# Early nodulin-like protein 19 (ENODL19) in Arabidopsis thaliana

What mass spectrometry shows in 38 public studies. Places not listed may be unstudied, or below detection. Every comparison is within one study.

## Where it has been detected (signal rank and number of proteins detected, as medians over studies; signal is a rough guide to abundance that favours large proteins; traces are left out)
  rosette — rank 980 of 3800 (3 studies, 890 to 1200)
  shoot — rank 1400 of 4400 (5 studies, 460 to 1800)
  seedling — rank 1600 of 4700 (11 studies, middle half 1000 to 1900)
  leaf — rank 1200 of 2700 (6 studies, 800 to 1500)
  leaf epidermis (Arabidopsis thaliana with Fusarium graminearum) — rank 1600 of 3600 (1 study)
  seed — rank 2500 of 7800 (1 study)
  root — rank 2500 of 6600 (3 studies, 640 to 3100)
  leaf epidermis — rank 1900 of 3700 (1 study)
  whole plant — rank 2400 of 4800 (4 studies, 1600 to 2500)
  mature pollen — rank 2400 of 3700 (1 study)

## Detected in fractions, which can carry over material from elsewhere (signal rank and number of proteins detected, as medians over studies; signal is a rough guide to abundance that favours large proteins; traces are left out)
  leaf apoplast, apoplastic fluid (Arabidopsis thaliana with Albugo candida) — rank 68 of 2000 (1 study)
  leaf apoplast, apoplastic fluid (Arabidopsis thaliana with Albugo laibachii) — rank 74 of 2000 (1 study)
  leaf apoplast, apoplastic fluid — rank 110 of 1400 (2 studies, 49 to 170)
  rosette, apoplast — rank 140 of 820 (1 study)
  leaf, apoplastic fluid — rank 220 of 1300 (1 study)
  hypocotyl, cytosol — rank 290 of 1700 (1 study)

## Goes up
  imbibed (48 h) vs freshly harvested seeds, polysomal fraction [seeds of Arabidopsis thaliana accession Col-0]: 5.2× (n=3)
  nitrogen starvation vs control with nitrogen [Arabidopsis thaliana Col-0 plants]: 2.9× (n=4)
  nitrogen starvation vs control with nitrogen, in atg5 knockout [Arabidopsis thaliana plants]: 1.8× (n=4)

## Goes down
  iron deficiency vs control [rosette leaves of hydroponically grown Arabidopsis thaliana Col-0 plants]: 1.5× (n=4)
  pNHP1 line vs wild type [leaves of 28-day-old Arabidopsis thaliana plants]: 1.7× (n=3)
  pNHP2 line vs wild type [leaves of 28-day-old Arabidopsis thaliana plants]: 1.7× (n=3)
  Cvi-0 vs Col-0, imbibed seeds, monosomal fraction [seeds of Arabidopsis thaliana accession Cvi-0 vs seeds of Arabidopsis thaliana accession Col-0]: 7.7× (n=3)
  72 h white light vs 0 h (etiolated) [whole seedlings of Arabidopsis thaliana Col-0 grown 3 days in the dark]: 1.7× (n=3)
  96 h white light vs 0 h (etiolated) [whole seedlings of Arabidopsis thaliana Col-0 grown 3 days in the dark]: 1.9× (n=3)
  carbon starvation vs control with carbon [Arabidopsis thaliana Col-0 plants]: 1.9× (n=4)
  carbon starvation vs control with carbon, in atg7 knockout [Arabidopsis thaliana plants]: 2.6× (n=4)
  carbon starvation vs control with carbon, in atg8 nine-gene mutant [Arabidopsis thaliana plants]: 2.3× (n=4)